== Escherichia coli rne Ribonuclease E ==

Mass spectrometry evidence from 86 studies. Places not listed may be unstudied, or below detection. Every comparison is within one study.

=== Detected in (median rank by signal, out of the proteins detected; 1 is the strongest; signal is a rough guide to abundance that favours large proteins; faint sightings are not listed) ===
- cultured cells (Escherichia coli with Escherichia virus T7); rank 170 of 2700 (1 study)
- cultured cells (Escherichia coli with Piromyces finnis); rank 140 of 1600 (1 study)
- cultured cells (Escherichia coli with Eggerthella lenta); rank 160 of 1300 (1 study)
- cultured cells; rank 220 of 1600 (69 studies, middle half 160 to 330)
- biofilm; rank 300 of 2100 (2 studies, 240 to 360)
- cultured cells (Escherichia coli with Escherichia phage hildybeyeler); rank 510 of 2400 (1 study)
- SNU-C5 cells (Homo sapiens with Escherichia coli); rank 4200 of 9100 (1 study)

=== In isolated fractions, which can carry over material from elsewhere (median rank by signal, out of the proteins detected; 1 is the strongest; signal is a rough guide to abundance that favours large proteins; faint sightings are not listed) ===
- cultured cells, membrane vesicles, gradient fraction 2; rank 14 of 760 (1 study)
- cultured cells, membrane vesicles, gradient fraction 3; rank 24 of 1600 (1 study)
- cultured cells, OOPS interphase; rank 27 of 1100 (1 study)
- cultured cells, membrane vesicles, gradient fraction 11; rank 45 of 1900 (1 study)
- cultured cells, membrane vesicles, gradient fraction 4; rank 53 of 2000 (1 study)
- cultured cells, membrane vesicles, gradient fraction 8; rank 55 of 2000 (1 study)
- cultured cells, membrane vesicles, gradient fraction 7; rank 57 of 2000 (1 study)
- cultured cells, 40S particles; rank 41 of 1000 (1 study)
- cultured cells, membrane vesicles; rank 58 of 1500 (1 study)
- cultured cells, membrane vesicles, gradient fraction 5; rank 67 of 2000 (1 study)
- cultured cells, membrane vesicles, gradient fraction 6; rank 70 of 2000 (1 study)
- cultured cells, 30S ribosomal particles; rank 61 of 1000 (1 study)
- cultured cells, Tris/SDS-soluble fraction; rank 53 of 650 (1 study)
- colony biofilm, outer membrane and extracellular matrix; rank 55 of 610 (1 study)
- cultured cells, inclusion bodies; rank 77 of 1100 (1 study)
- cultured cells, 20S particles; rank 80 of 1100 (1 study)
- cultured cells, membranes; rank 110 of 1600 (2 studies, 51 to 160)
- cultured cells, 50S ribosomal particles; rank 100 of 860 (1 study)
- culture medium (Escherichia phage lambda with Escherichia coli); rank 160 of 1500 (1 study)
- cultured cells, insoluble fraction; rank 180 of 1900 (3 studies, 170 to 230)
- cultured cells, Tris-soluble fraction; rank 190 of 830 (1 study)
- cultured cells, Tris/Triton X-100-soluble fraction; rank 190 of 820 (1 study)
- cultured cells, ribosomes; rank 170 of 660 (1 study)
- cultured cells, soluble high molecular weight fraction; rank 290 of 1800 (1 study)
- cultured cells, 50S ribosomal subunits; rank 160 of 560 (1 study)
- cultured cells, protein aggregates; rank 380 of 2400 (1 study)
- cultured cells, soluble fraction; rank 410 of 2100 (1 study)

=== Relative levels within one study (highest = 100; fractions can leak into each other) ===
- fractions of cultured cells: membrane vesicles, gradient fraction 2 100, membrane vesicles, gradient fraction 3 89, membrane vesicles, gradient fraction 4 63, membrane vesicles, gradient fraction 8 44, down to membrane vesicles, gradient fraction 6 38
- fractions of cultured cells: Tris/SDS-soluble fraction 100, Tris/Triton X-100-soluble fraction 31, Tris-soluble fraction 19

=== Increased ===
- Escherichia coli K-12 cells growing in LB | 90 min outgrowth vs stationary phase (0 min) | 2.4x (n=2)
- Escherichia coli K-12 DH5α cells grown in M9LB medium | exponential phase vs lag phase | 1.5x (n=3)
- OOPS interphase (protein-RNA adducts) from UV-cross-linked Escherichia coli K-12 DH5α cells grown in M9LB medium | exponential phase vs lag phase | 1.4x (n=3)
- Escherichia coli cells grown in M9 minimal medium | glucose plus casamino acids vs glucose only, strain LY177 | 1.7x (n=3)
- human SNU-C5 colorectal cancer cells | EPEC-0 infection (2 h) vs uninfected | 6.7x (n=2)
- human SNU-C5 colorectal cancer cells | EPEC-1 infection (2 h) vs uninfected | 34x (n=2)
- human SNU-C5 colorectal cancer cells | EPEC-2 infection (2 h) vs uninfected | 27x (n=2)
- human SNU-C5 colorectal cancer cells | EPEC-1 TirAA infection (2 h) vs uninfected | 41x (n=2)

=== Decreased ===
- Escherichia coli K12 cells recovered from titanium discs after 24 h | nanopillar surface NW-850-5 vs smooth titanium control surface | 1.6x (n=3)
- Escherichia coli K-12 DH5α cells grown in M9LB medium | early stationary phase vs exponential phase | 1.4x (n=3)
- Escherichia coli K-12 MG1655 cultures | 5x rnpA49 amplification vs rnpA49 parent, both at 30 C | 1.4x (n=2)
- Escherichia coli K-12 MG1655 cultures | 5x rnpA49 amplification vs rnpA49 parent, both at 40 C | 1.5x (n=2)
- Escherichia coli cells grown in M9 minimal medium | strain LY177 vs strain BW25113, both in glucose | 3.3x (n=3)

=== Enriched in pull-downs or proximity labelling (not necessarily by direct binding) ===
- anti-FLAG pull-downs of peptidisc-reconstituted membrane proteome from Escherichia coli K-12 cells | SecY-SPA pull-down vs control pull-down | 4.1x (n=3)

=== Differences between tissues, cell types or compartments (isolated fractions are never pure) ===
- Escherichia coli K-12 MG1655 cells grown in LB to early stationary phase | Tris/Triton X-100-soluble fraction vs Tris-soluble fraction | 2.4x higher (n=3)
- Escherichia coli K-12 MG1655 cells grown in LB to early stationary phase | Tris/SDS-soluble fraction vs Tris-soluble fraction | 5.4x higher (n=3)